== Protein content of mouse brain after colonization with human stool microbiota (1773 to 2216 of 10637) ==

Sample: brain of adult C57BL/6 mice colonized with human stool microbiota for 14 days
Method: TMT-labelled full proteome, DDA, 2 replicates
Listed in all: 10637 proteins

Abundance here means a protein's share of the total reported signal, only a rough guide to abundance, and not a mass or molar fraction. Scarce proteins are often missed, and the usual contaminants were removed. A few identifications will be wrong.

Sms, Spermine synthase [93 ppm]
Flii, Protein flightless-1 homolog [93 ppm]
Ccdc177, Coiled-coil domain-containing protein 177 [93 ppm]
Cacna1e, Voltage-dependent R-type calcium channel subunit alpha-1E [92 ppm]
Arhgef11, Rho guanine nucleotide exchange factor (GEF) 11 [92 ppm]
Cyb5b, Cytochrome b5 type B [92 ppm]
Mast1, Microtubule-associated serine/threonine-protein kinase 1 [92 ppm]
Cpne3, Copine-3 [92 ppm]
Adrm1, Proteasomal ubiquitin receptor ADRM1 [92 ppm]
Dtna, Dystrobrevin alpha [92 ppm]
Clic4, Chloride intracellular channel protein 4 [92 ppm]
Celf4, CUGBP Elav-like family member 4 [92 ppm]
Dclk2, Serine/threonine-protein kinase DCLK2 [92 ppm]
Rps15, Small ribosomal subunit protein uS19 [92 ppm]
Csnk2b, Casein kinase II subunit beta [92 ppm]
Mff, Mitochondrial fission factor [92 ppm]
Hip1, Huntingtin-interacting protein 1 [92 ppm]
Fn3k, Fructosamine-3-kinase [92 ppm]
Tbca, Tubulin-specific chaperone A [92 ppm]
Dhx29, ATP-dependent RNA helicase DHX29 [92 ppm]
Rack1, Small ribosomal subunit protein RACK1 [92 ppm]
Ube2m, NEDD8-conjugating enzyme Ubc12 [92 ppm]
Srsf3, Serine/arginine-rich splicing factor 3 [92 ppm]
Kctd16, BTB/POZ domain-containing protein KCTD16 [92 ppm]
Cavin1, Caveolae-associated protein 1 [92 ppm]
Map1s, Microtubule-associated protein 1S [91 ppm]
Lama1, Laminin subunit alpha-1 [91 ppm]
Ppm1h, Protein phosphatase 1H [91 ppm]
Blvra, Biliverdin reductase A [91 ppm]
Rcc1, Regulator of chromosome condensation [91 ppm]
RTRAF, RNA transcription, translation and transport factor protein [91 ppm]
Adss1, Adenylosuccinate synthetase isozyme 1 [91 ppm]
Sh3kbp1, SH3 domain-containing kinase-binding protein 1 [91 ppm]
Exoc1, Exocyst complex component 1 [91 ppm]
Nudt12, NAD-capped RNA hydrolase NUDT12 [91 ppm]
Rgs7, Regulator of G-protein signaling 7 [91 ppm]
Btf3l4, Transcription factor BTF3 homolog 4 [91 ppm]
Tagln, Transgelin [91 ppm]
Ndufs4, NADH dehydrogenase [ubiquinone] iron-sulfur protein 4, mitochondrial [91 ppm]
Mat2a, S-adenosylmethionine synthase isoform type-2 [90 ppm]
Rangap1, Ran GTPase-activating protein 1 [90 ppm]
Pip4k2c, Phosphatidylinositol 5-phosphate 4-kinase type-2 gamma [90 ppm]
Plcb3, 1-phosphatidylinositol 4,5-bisphosphate phosphodiesterase beta-3 [90 ppm]
Celf1, CUGBP Elav-like family member 1 [90 ppm]
Lrrc59, Leucine-rich repeat-containing protein 59 [90 ppm]
Rpl14, Large ribosomal subunit protein eL14 [90 ppm]
Ubfd1, Ubiquitin domain-containing protein UBFD1 [90 ppm]
Myo7b, Unconventional myosin-VIIb [90 ppm]
Coro7, Coronin-7 [90 ppm]
Eif3j1, Eukaryotic translation initiation factor 3 subunit J-A [90 ppm]
Crat, Carnitine O-acetyltransferase [90 ppm]
Ccdc93, Coiled-coil domain-containing protein 93 [90 ppm]
Rpl30, Large ribosomal subunit protein eL30 [90 ppm]
S100b, Protein S100-B [90 ppm]
Rpl37a, Large ribosomal subunit protein eL43 [89 ppm]
Rps20, Small ribosomal subunit protein uS10 [89 ppm]
Farsa, Phenylalanine--tRNA ligase alpha subunit [89 ppm]
Acadsb, Short/branched chain specific acyl-CoA dehydrogenase, mitochondrial [89 ppm]
Ptbp1, Polypyrimidine tract-binding protein 1 [89 ppm]
Rap2b, Ras-related protein Rap-2b [89 ppm]
Kif5a, Kinesin heavy chain isoform 5A [89 ppm]
Ago2, Protein argonaute-2 [89 ppm]
Mta2, Metastasis-associated protein MTA2 [89 ppm]
Fgb, Fibrinogen beta chain [89 ppm]
Psmd8, 26S proteasome non-ATPase regulatory subunit 8 [89 ppm]
Agxt2, Alanine--glyoxylate aminotransferase 2, mitochondrial [89 ppm]
Rmdn3, Regulator of microtubule dynamics protein 3 [89 ppm]
Snw1, SNW domain-containing protein 1 [88 ppm]
Rps15a, Small ribosomal subunit protein uS8 [88 ppm]
Oscp1, Protein OSCP1 [88 ppm]
Prpsap1, Phosphoribosyl pyrophosphate synthase-associated protein 1 [88 ppm]
Sap18, Histone deacetylase complex subunit SAP18 [88 ppm]
Slc24a2, Sodium/potassium/calcium exchanger 2 [88 ppm]
Serpina1a, Alpha-1-antitrypsin 1-1 [88 ppm]
Abcb7, Iron-sulfur clusters transporter ABCB7, mitochondrial [88 ppm]
Evl, Ena/VASP-like protein [88 ppm]
Acyp1, Acylphosphatase-1 [88 ppm]
Cops7a, COP9 signalosome complex subunit 7a [88 ppm]
Hsd17b10, 3-hydroxyacyl-CoA dehydrogenase type-2 [87 ppm]
Map1lc3a, Microtubule-associated protein 1 light chain 3 alpha [87 ppm]
Nolc1, Nucleolar and coiled-body phosphoprotein 1 [87 ppm]
Arhgap44, Rho GTPase-activating protein 44 [87 ppm]
Mri1, Methylthioribose-1-phosphate isomerase [87 ppm]
Tbcd, Tubulin-specific chaperone D [87 ppm]
Mtx1, Metaxin-1 [87 ppm]
Twf2, Twinfilin-2 [87 ppm]
Dock3, Dedicator of cytokinesis protein 3 [87 ppm]
Wdr48, WD repeat-containing protein 48 [87 ppm]
Stt3b, Dolichyl-diphosphooligosaccharide--protein glycosyltransferase subunit STT3B [87 ppm]
Akt2, RAC-beta serine/threonine-protein kinase [87 ppm]
Hexb, Beta-hexosaminidase subunit beta [87 ppm]
Ehbp1, EH domain-binding protein 1 [86 ppm]
Psma2, Proteasome subunit alpha type-2 [86 ppm]
Th, Tyrosine 3-monooxygenase [86 ppm]
Syt12, Synaptotagmin-12 [86 ppm]
S100a5, Protein S100-A5 [86 ppm]
Ddah2, Putative hydrolase DDAH2 [86 ppm]
Cgnl1, Cingulin-like protein 1 [86 ppm]
Mgll, Monoglyceride lipase [86 ppm]
Parp1, Poly [ADP-ribose] polymerase 1 [86 ppm]
Enoph1, Enolase-phosphatase E1 [86 ppm]
Mrpl3, Large ribosomal subunit protein uL3m [86 ppm]
Gga3, ADP-ribosylation factor-binding protein GGA3 [86 ppm]
Arfgap2, ADP-ribosylation factor GTPase-activating protein 2 [86 ppm]
Lztfl1, Leucine zipper transcription factor-like protein 1 [86 ppm]
Gstm2, Glutathione S-transferase Mu 2 [86 ppm]
Cacna1b, Voltage-dependent N-type calcium channel subunit alpha-1B [86 ppm]
Srsf4, Serine/arginine-rich splicing factor 4 [86 ppm]
Mia2, Melanoma inhibitory activity protein 2 [86 ppm]
Smchd1, Structural maintenance of chromosomes flexible hinge domain-containing protein 1 [86 ppm]
Lancl1, Glutathione S-transferase LANCL1 [86 ppm]
Cpsf7, Cleavage and polyadenylation specificity factor subunit 7 [86 ppm]
Ist1, IST1 homolog [86 ppm]
Tmod1, Tropomodulin-1 [86 ppm]
Cd2ap, CD2-associated protein [85 ppm]
Csad, Cysteine sulfinic acid decarboxylase [85 ppm]
Ptgr3, Prostaglandin reductase-3 [85 ppm]
Anxa11, Annexin A11 [85 ppm]
Robo2, Roundabout homolog 2 [85 ppm]
Dgkz, Diacylglycerol kinase zeta [85 ppm]
Tfrc, Transferrin receptor protein 1 [85 ppm]
Cdh13, Cadherin-13 [85 ppm]
Mapk8ip3, C-Jun-amino-terminal kinase-interacting protein 3 [85 ppm]
Pcbp3, Poly(rC)-binding protein 3 [85 ppm]
Baz1b, Tyrosine-protein kinase BAZ1B [85 ppm]
Gria4, Glutamate receptor 4 [85 ppm]
Cyp27a1, Sterol 26-hydroxylase, mitochondrial [85 ppm]
Sae1, SUMO-activating enzyme subunit 1 [85 ppm]
Kifbp, KIF-binding protein [85 ppm]
Pnpla8, Calcium-independent phospholipase A2-gamma [85 ppm]
Pdzd8, PDZ domain-containing protein 8 [84 ppm]
Xpnpep1, Xaa-Pro aminopeptidase 1 [84 ppm]
Grm2, Metabotropic glutamate receptor 2 [84 ppm]
Decr1, 2,4-dienoyl-CoA reductase [(3E)-enoyl-CoA-producing], mitochondrial [84 ppm]
Rabggta, Geranylgeranyl transferase type-2 subunit alpha [84 ppm]
Sccpdh, Saccharopine dehydrogenase-like oxidoreductase [84 ppm]
Mecr, Enoyl-[acyl-carrier-protein] reductase, mitochondrial [84 ppm]
Isyna1, Inositol-3-phosphate synthase 1 [84 ppm]
Ruvbl1, RuvB-like 1 [84 ppm]
Ptpra, Receptor-type tyrosine-protein phosphatase alpha [84 ppm]
Rbm26, RNA-binding protein 26 [84 ppm]
Reps1, RalBP1-associated Eps domain-containing protein 1 [84 ppm]
Wipf3, WAS/WASL-interacting protein family member 3 [84 ppm]
Son, Protein SON [84 ppm]
Appl2, DCC-interacting protein 13-beta [84 ppm]
Rap1a, Ras-related protein Rap-1A [83 ppm]
Plekha6, Pleckstrin homology domain-containing family A member 6 [83 ppm]
Gmpr2, GMP reductase 2 [83 ppm]
Cpd, Carboxypeptidase D [83 ppm]
Cacna2d3, Voltage-dependent calcium channel subunit alpha-2/delta-3 [83 ppm]
Impdh2, Inosine-5'-monophosphate dehydrogenase 2 [83 ppm]
Atg2b, Autophagy-related protein 2 homolog B [83 ppm]
Rb1cc1, RB1-inducible coiled-coil protein 1 [83 ppm]
Vps11, Vacuolar protein sorting-associated protein 11 homolog [83 ppm]
Nlgn2, Neuroligin-2 [83 ppm]
Magi2, Membrane-associated guanylate kinase, WW and PDZ domain-containing protein 2 [83 ppm]
Dock1, Dedicator of cytokinesis protein 1 [83 ppm]
Timm50, Mitochondrial import inner membrane translocase subunit TIM50 [83 ppm]
Sec23a, Protein transport protein Sec23A [83 ppm]
Nif3l1, NIF3-like protein 1 [83 ppm]
Atp5mg, ATP synthase F(0) complex subunit g, mitochondrial [83 ppm]
Gabrg2, Gamma-aminobutyric acid receptor subunit gamma-2 [83 ppm]
Ugt1a7, UDP-glucuronosyltransferase 1A7 [83 ppm]
Fam120c, Constitutive coactivator of PPAR-gamma-like protein 2 [83 ppm]
Ocrl, Inositol polyphosphate 5-phosphatase OCRL [83 ppm]
Uchl3, Ubiquitin carboxyl-terminal hydrolase isozyme L3 [83 ppm]
Smarca2, SWI/SNF-related matrix-associated actin-dependent regulator of chromatin subfamily A member 2 [83 ppm]
Mpdz, Multiple PDZ domain protein [83 ppm]
Ppp2r5a, Serine/threonine-protein phosphatase 2A 56 kDa regulatory subunit alpha isoform [83 ppm]
Lrrc57, Leucine-rich repeat-containing protein 57 [83 ppm]
Pdk2, [Pyruvate dehydrogenase (acetyl-transferring)] kinase isozyme 2, mitochondrial [83 ppm]
Raph1, Ras association (RalGDS/AF-6) and pleckstrin homology domains 1 [82 ppm]
Gng3, Guanine nucleotide-binding protein G(I)/G(S)/G(O) subunit gamma-3 [82 ppm]
Vps33b, Vacuolar protein sorting-associated protein 33B [82 ppm]
Luc7l2, Putative RNA-binding protein Luc7-like 2 [82 ppm]
Ttc1, Tetratricopeptide repeat protein 1 [82 ppm]
Fbl, rRNA 2'-O-methyltransferase fibrillarin [82 ppm]
Wnk2, Serine/threonine-protein kinase WNK2 [82 ppm]
Esyt2, Extended synaptotagmin-2 [82 ppm]
Arglu1, Arginine and glutamate-rich protein 1 [82 ppm]
Pfdn6, Prefoldin subunit 6 [82 ppm]
Enpep, Glutamyl aminopeptidase [82 ppm]
Gnas, Guanine nucleotide-binding protein G(s) subunit alpha isoforms XLas [82 ppm]
Cacnb4, Voltage-dependent L-type calcium channel subunit beta-4 [82 ppm]
Tmem33, Transmembrane protein 33 [82 ppm]
Cyb5r1, NADH-cytochrome b5 reductase 1 [82 ppm]
Dip2c, Disco-interacting protein 2 homolog C [82 ppm]
Armc8, Armadillo repeat-containing protein 8 [82 ppm]
Plekha5, Pleckstrin homology domain-containing, family A member 5 [82 ppm]
Gad1, Glutamate decarboxylase 1 [82 ppm]
Itgav, Integrin alpha-V [82 ppm]
Pgls, 6-phosphogluconolactonase [82 ppm]
Cc2d1a, Coiled-coil and C2 domain-containing protein 1A [82 ppm]
Stam, Signal transducing adapter molecule 1 [82 ppm]
Cnn3, Calponin-3 [82 ppm]
Rpn2, Dolichyl-diphosphooligosaccharide--protein glycosyltransferase subunit 2 [82 ppm]
Tomm34, Mitochondrial import receptor subunit TOM34 [82 ppm]
Asap2, Arf-GAP with SH3 domain, ANK repeat and PH domain-containing protein 2 [82 ppm]
Homer2, Homer protein homolog 2 [82 ppm]
Snx12, Sorting nexin-12 [81 ppm]
Map3k5, Mitogen-activated protein kinase kinase kinase 5 [81 ppm]
Esyt1, Extended synaptotagmin-1 [81 ppm]
Gnpda2, Glucosamine-6-phosphate deaminase 2 [81 ppm]
Traf3, TNF receptor-associated factor 3 [81 ppm]
Nudcd3, NudC domain-containing protein 3 [81 ppm]
Exog, Nuclease EXOG, mitochondrial [81 ppm]
Eif3b, Eukaryotic translation initiation factor 3 subunit B [81 ppm]
Pex5l, PEX5-related protein [81 ppm]
Ecsit, Evolutionarily conserved signaling intermediate in Toll pathway, mitochondrial [81 ppm]
Cds2, Phosphatidate cytidylyltransferase 2 [81 ppm]
Psmd5, 26S proteasome non-ATPase regulatory subunit 5 [81 ppm]
Cmbl, Carboxymethylenebutenolidase homolog [80 ppm]
Rasa3, Ras GTPase-activating protein 3 [80 ppm]
Eci2, Enoyl-CoA delta isomerase 2 [80 ppm]
Map2k2, Dual specificity mitogen-activated protein kinase kinase 2 [80 ppm]
Atcay, Caytaxin [80 ppm]
Rhot1, Mitochondrial Rho GTPase 1 [80 ppm]
Srp54, Signal recognition particle subunit SRP54 [80 ppm]
Ddx23, RNA helicase [80 ppm]
Timm9, Mitochondrial import inner membrane translocase subunit Tim9 [80 ppm]
Ptprn2, Receptor-type tyrosine-protein phosphatase N2 [80 ppm]
Daam2, Disheveled-associated activator of morphogenesis 2 [80 ppm]
Gclm, Glutamate--cysteine ligase regulatory subunit [80 ppm]
Dlgap2, Disks large-associated protein 2 [80 ppm]
Dnm2, Dynamin-2 [80 ppm]
Tuba8, Tubulin alpha-8 chain [80 ppm]
Ipo9, Importin-9 [80 ppm]
Reep2, Receptor expression-enhancing protein 2 [80 ppm]
Metap2, Methionine aminopeptidase 2 [80 ppm]
Pdxdc1, Pyridoxal-dependent decarboxylase domain-containing protein 1 [80 ppm]
Htatsf1, 17S U2 SnRNP complex component HTATSF1 [80 ppm]
RO60, RNA-binding protein Ro60 [80 ppm]
Ptprs, Receptor-type tyrosine-protein phosphatase S [80 ppm]
Fryl, FRY-like transcription coactivator [80 ppm]
Heatr5b, HEAT repeat-containing protein 5B [80 ppm]
Tmx4, Thioredoxin-related transmembrane protein 4 [80 ppm]
Phyh, Phytanoyl-CoA dioxygenase, peroxisomal [80 ppm]
Nit2, Omega-amidase NIT2 [79 ppm]
Lgals1, Galectin-1 [79 ppm]
Aifm3, Apoptosis-inducing factor 3 [79 ppm]
Lrrc8a, Volume-regulated anion channel subunit LRRC8A [79 ppm]
Arl3, ADP-ribosylation factor-like protein 3 [79 ppm]
Pde1a, Dual specificity calcium/calmodulin-dependent 3',5'-cyclic nucleotide phosphodiesterase 1A [79 ppm]
Ddx42, ATP-dependent RNA helicase DDX42 [79 ppm]
Usp4, Ubiquitin carboxyl-terminal hydrolase 4 [79 ppm]
Plg, Plasminogen [79 ppm]
Pik3r4, Phosphoinositide 3-kinase regulatory subunit 4 [79 ppm]
Actr3b, Actin-related protein 3B [79 ppm]
Coq9, Ubiquinone biosynthesis protein COQ9, mitochondrial [79 ppm]
Smap1, Stromal membrane-associated protein 1 [79 ppm]
Hibadh, 3-hydroxyisobutyrate dehydrogenase, mitochondrial [79 ppm]
Ugdh, UDP-glucose 6-dehydrogenase [79 ppm]
Hecw2, E3 ubiquitin-protein ligase HECW2 [79 ppm]
Asns, Asparagine synthetase [glutamine-hydrolyzing] [79 ppm]
Nqo2, Ribosyldihydronicotinamide dehydrogenase [quinone] [78 ppm]
Papss2, Bifunctional 3'-phosphoadenosine 5'-phosphosulfate synthase 2 [78 ppm]
Kras, GTPase KRas [78 ppm]
Trim9, E3 ubiquitin-protein ligase TRIM9 [78 ppm]
Hpx, Hemopexin [78 ppm]
Dock7, Dedicator of cytokinesis protein 7 [78 ppm]
Kng1, Kininogen-1 [78 ppm]
Sv2c, Synaptic vesicle glycoprotein 2C [78 ppm]
Map2k6, Dual specificity mitogen-activated protein kinase kinase 6 [78 ppm]
Fmnl1, Formin-like protein 1 [78 ppm]
Vps29, Vacuolar protein sorting-associated protein 29 [78 ppm]
Cmtr1, Cap-specific mRNA (nucleoside-2'-O-)-methyltransferase 1 [78 ppm]
Psmd9, 26S proteasome non-ATPase regulatory subunit 9 [78 ppm]
C4b, Complement C4-B [78 ppm]
Hsd17b11, Estradiol 17-beta-dehydrogenase 11 [78 ppm]
Calcoco1, Calcium-binding and coiled-coil domain-containing protein 1 [78 ppm]
Nrdc, Nardilysin [78 ppm]
Tmx1, Thioredoxin-related transmembrane protein 1 [78 ppm]
Acot12, Acetyl-coenzyme A thioesterase [78 ppm]
Etf1, Eukaryotic peptide chain release factor subunit 1 [77 ppm]
Strn4, Striatin-4 [77 ppm]
Ndel1, Nuclear distribution protein nudE-like 1 [77 ppm]
Eif3h, Eukaryotic translation initiation factor 3 subunit H [77 ppm]
Tm9sf2, Transmembrane 9 superfamily member 2 [77 ppm]
Naa25, N-alpha-acetyltransferase 25, NatB auxiliary subunit [77 ppm]
U2surp, U2 snRNP-associated SURP motif-containing protein [77 ppm]
Rps14, Small ribosomal subunit protein uS11 [77 ppm]
Cpne4, Copine-4 [77 ppm]
Padi2, Protein-arginine deiminase type-2 [77 ppm]
Oxsr1, Serine/threonine-protein kinase OSR1 [77 ppm]
Tomm5, Mitochondrial import receptor subunit TOM5 homolog [77 ppm]
Sgsm1, Small G protein signaling modulator 1 [77 ppm]
Nploc4, Nuclear protein localization protein 4 homolog [77 ppm]
Ap3m2, AP-3 complex subunit mu-2 [77 ppm]
Nubpl, Iron-sulfur cluster transfer protein NUBPL [77 ppm]
Akt1, RAC-alpha serine/threonine-protein kinase [77 ppm]
Klc2, Kinesin light chain 2 [77 ppm]
Chmp5, Charged multivesicular body protein 5 [77 ppm]
Dab2ip, Disabled homolog 2-interacting protein [77 ppm]
Gng4, Guanine nucleotide-binding protein G(I)/G(S)/G(O) subunit gamma-4 [76 ppm]
Cbs, Cystathionine beta-synthase [76 ppm]
Jam3, Junctional adhesion molecule C [76 ppm]
Tsc2, Tuberin [76 ppm]
Psmd14, 26S proteasome non-ATPase regulatory subunit 14 [76 ppm]
Nfs1, Cysteine desulfurase [76 ppm]
Ubxn1, UBX domain-containing protein 1 [76 ppm]
Nt5dc3, 5'-nucleotidase domain-containing protein 3 [76 ppm]
Slc12a6, Solute carrier family 12 member 6 [76 ppm]
Zyx, Zyxin [76 ppm]
Rptor, Regulatory-associated protein of mTOR [76 ppm]
Ajm1, Apical junction component 1 homolog [76 ppm]
Get3, ATPase GET3 [76 ppm]
Ddx21, Nucleolar RNA helicase 2 [76 ppm]
Prpsap2, Phosphoribosyl pyrophosphate synthase-associated protein 2 [75 ppm]
Srpra, Signal recognition particle receptor subunit alpha [75 ppm]
Necab2, N-terminal EF-hand calcium-binding protein 2 [75 ppm]
Neo1, Neogenin [75 ppm]
Fyn, Tyrosine-protein kinase Fyn [75 ppm]
Lcp1, Plastin-2 [75 ppm]
Rab5b, Ras-related protein Rab-5B [75 ppm]
Marcksl1, MARCKS-related protein [75 ppm]
Slc20a2, Sodium-dependent phosphate transporter 2 [75 ppm]
Tnpo3, Transportin-3 [75 ppm]
Atpaf1, ATP synthase mitochondrial F1 complex assembly factor 1 [75 ppm]
Arhgef33, Rho guanine nucleotide exchange factor 33 [75 ppm]
Nudt21, Cleavage and polyadenylation specificity factor subunit 5 [75 ppm]
Kiaa1549, UPF0606 protein KIAA1549 [75 ppm]
Atl2, Atlastin-2 [75 ppm]
Nutf2, Nuclear transport factor 2 [75 ppm]
Fus, RNA-binding protein FUS [75 ppm]
Atrx, Transcriptional regulator ATRX [75 ppm]
Ap3b1, AP-3 complex subunit beta-1 [75 ppm]
Kidins220, Kinase D-interacting substrate 220 [75 ppm]
Col6a1, Collagen alpha-1(VI) chain [75 ppm]
L2hgdh, L-2-hydroxyglutarate dehydrogenase, mitochondrial [74 ppm]
Gng13, Guanine nucleotide-binding protein G(I)/G(S)/G(O) subunit gamma-13 [74 ppm]
Col1a1, Collagen alpha-1(I) chain [74 ppm]
Atad1, Outer mitochondrial transmembrane helix translocase [74 ppm]
Avl9, Late secretory pathway protein AVL9 homolog [74 ppm]
Sf3a3, Splicing factor 3A subunit 3 [74 ppm]
Sgta, Small glutamine-rich tetratricopeptide repeat-containing protein alpha [74 ppm]
Cfh, Complement factor H [74 ppm]
Golga2, Golgin subfamily A member 2 [74 ppm]
Rims2, Regulating synaptic membrane exocytosis protein 2 [74 ppm]
Hint2, Adenosine 5'-monophosphoramidase HINT2 [74 ppm]
Capn5, Calpain-5 [74 ppm]
Nadk2, NAD kinase 2, mitochondrial [74 ppm]
Nap1l4, Nucleosome assembly protein 1-like 4 [74 ppm]
Pnn, Pinin [74 ppm]
Llgl1, Lethal(2) giant larvae protein homolog 1 [74 ppm]
Lnpk, Endoplasmic reticulum junction formation protein lunapark [74 ppm]
Stk39, STE20/SPS1-related proline-alanine-rich protein kinase [74 ppm]
Slc16a1, Monocarboxylate transporter 1 [74 ppm]
Herc1, HECT and RLD domain-containing E3 ubiquitin protein ligase family member 1 [74 ppm]
Vps52, Vacuolar protein sorting-associated protein 52 homolog [74 ppm]
Inf2, Inverted formin-2 [74 ppm]
Plin3, Perilipin-3 [74 ppm]
Enah, Protein enabled homolog [74 ppm]
Stk38l, Serine/threonine-protein kinase 38-like [74 ppm]
Ttc39c, Tetratricopeptide repeat protein 39C [74 ppm]
Mtdh, Protein LYRIC [74 ppm]
Fgg, Fibrinogen gamma chain [74 ppm]
Glyctk, Glycerate kinase [74 ppm]
Txnrd2, Thioredoxin reductase 2, mitochondrial [74 ppm]
Phpt1, 14 kDa phosphohistidine phosphatase [74 ppm]
Vps45, Vacuolar protein sorting-associated protein 45 [73 ppm]
Rhob, Rho-related GTP-binding protein RhoB [73 ppm]
Nap1l5, Nucleosome assembly protein 1-like 5 [73 ppm]
Clpx, ATP-dependent clpX-like chaperone, mitochondrial [73 ppm]
Paip1, Polyadenylate-binding protein-interacting protein 1 [73 ppm]
Mtmr7, Phosphatidylinositol-3-phosphate phosphatase MTMR7 [73 ppm]
Adsl, Adenylosuccinate lyase [73 ppm]
Qki, KH domain-containing RNA-binding protein QKI [73 ppm]
Mtrex, Exosome RNA helicase MTR4 [73 ppm]
Tbc1d24, TBC1 domain family member 24 [73 ppm]
Pnpt1, Polyribonucleotide nucleotidyltransferase 1, mitochondrial [73 ppm]
Psmb5, Proteasome subunit beta type-5 [73 ppm]
Prpf6, Pre-mRNA-processing factor 6 [73 ppm]
Itga6, Integrin alpha-6 [73 ppm]
Apc, Adenomatous polyposis coli protein [73 ppm]
Eml4, Echinoderm microtubule-associated protein-like 4 [73 ppm]
Dhdh, Trans-1,2-dihydrobenzene-1,2-diol dehydrogenase [73 ppm]
Slc39a7, Zinc transporter SLC39A7 [73 ppm]
Habp4, Intracellular hyaluronan-binding protein 4 [73 ppm]
Tex2, Testis-expressed protein 2 [73 ppm]
Capn1, Calpain-1 catalytic subunit [73 ppm]
Fnbp1l, Formin-binding protein 1-like [73 ppm]
Nudt2, Bis(5'-nucleosyl)-tetraphosphatase [asymmetrical] [73 ppm]
Lnpep, Leucyl-cystinyl aminopeptidase [73 ppm]
Dagla, Diacylglycerol lipase-alpha [73 ppm]
Atox1, Copper transport protein ATOX1 [73 ppm]
Slc30a9, Proton-coupled zinc antiporter SLC30A9, mitochondrial [73 ppm]
Fmn2, Formin-2 [73 ppm]
Ppp1r12b, Protein phosphatase 1 regulatory subunit 12B [72 ppm]
Timm10, Mitochondrial import inner membrane translocase subunit Tim10 [72 ppm]
Serpinh1, Serpin H1 [72 ppm]
Sos1, Son of sevenless homolog 1 [72 ppm]
Exoc6b, Exocyst complex component 6B [72 ppm]
Ahnak2, AHNAK nucleoprotein 2 [72 ppm]
Bag3, BAG family molecular chaperone regulator 3 [72 ppm]
Csnk1e, Casein kinase I isoform epsilon [72 ppm]
Slc6a9, Sodium- and chloride-dependent glycine transporter 1 [72 ppm]
Slc44a1, Choline transporter-like protein 1 [72 ppm]
Tmpo, Lamina-associated polypeptide 2, isoforms alpha/zeta [72 ppm]
Pick1, PRKCA-binding protein [72 ppm]
Lzts3, Leucine zipper putative tumor suppressor 3 [72 ppm]
Abcc2, ATP-binding cassette sub-family C member 2 [72 ppm]
Fabp7, Fatty acid-binding protein, brain [72 ppm]
Gng5, Guanine nucleotide-binding protein G(I)/G(S)/G(O) subunit gamma-5 [72 ppm]
Copg2, Coatomer subunit gamma-2 [71 ppm]
Snx4, Sorting nexin-4 [71 ppm]
Ccdc22, Coiled-coil domain-containing protein 22 [71 ppm]
Strbp, Spermatid perinuclear RNA-binding protein [71 ppm]
Naa35, N-alpha-acetyltransferase 35, NatC auxiliary subunit [71 ppm]
Gopc, Golgi-associated PDZ and coiled-coil motif-containing protein [71 ppm]
Sart3, Spliceosome associated factor 3, U4/U6 recycling protein [71 ppm]
Tra2b, Transformer-2 protein homolog beta [71 ppm]
Hap1, Huntingtin-associated protein 1 [71 ppm]
Ndufb2, NADH dehydrogenase [ubiquinone] 1 beta subcomplex subunit 2, mitochondrial [71 ppm]
Vps35l, VPS35 endosomal protein-sorting factor-like [71 ppm]
Tax1bp1, Tax1-binding protein 1 homolog [71 ppm]
Puf60, Poly(U)-binding-splicing factor PUF60 [71 ppm]
Rai14, Ankycorbin [71 ppm]
Camkk1, Calcium/calmodulin-dependent protein kinase kinase 1 [71 ppm]
Erbin, Erbin [71 ppm]
Vps51, Vacuolar protein sorting-associated protein 51 homolog [71 ppm]
Tbrg4, FAST kinase domain-containing protein 4 [71 ppm]
Rab39b, Ras-related protein Rab-39B [71 ppm]
Nup205, Nucleoporin 205 [71 ppm]
Sarnp, SAP domain-containing ribonucleoprotein [70 ppm]
Abhd12, Lysophosphatidylserine lipase ABHD12 [70 ppm]
Fdxr, NADPH:adrenodoxin oxidoreductase, mitochondrial [70 ppm]
Eml2, Echinoderm microtubule-associated protein-like 2 [70 ppm]
Rcc2, Protein RCC2 [70 ppm]
Banf1, Barrier-to-autointegration factor [70 ppm]
Actr10, Actin-related protein 10 [70 ppm]
Pgam5, Serine/threonine-protein phosphatase PGAM5, mitochondrial [70 ppm]
Dnajb4, DnaJ homolog subfamily B member 4 [70 ppm]
Tsc1, Hamartin [70 ppm]
mt-Nd2, NADH-ubiquinone oxidoreductase chain 2 [70 ppm]
Alg2, Alpha-1,3/1,6-mannosyltransferase ALG2 [70 ppm]
Rap1gap2, Rap1 GTPase-activating protein 2 [70 ppm]
Opa3, Optic atrophy 3 protein homolog [70 ppm]
Rps27, Small ribosomal subunit protein eS27 [70 ppm]
Cdc5l, Cell division cycle 5-like protein [70 ppm]
Adss2, Adenylosuccinate synthetase isozyme 2 [70 ppm]
Slc17a6, Vesicular glutamate transporter 2 [70 ppm]
Nmral1, NmrA-like family domain-containing protein 1 [70 ppm]
Suox, Sulfite oxidase, mitochondrial [70 ppm]
Snrpb, Small nuclear ribonucleoprotein-associated protein B [70 ppm]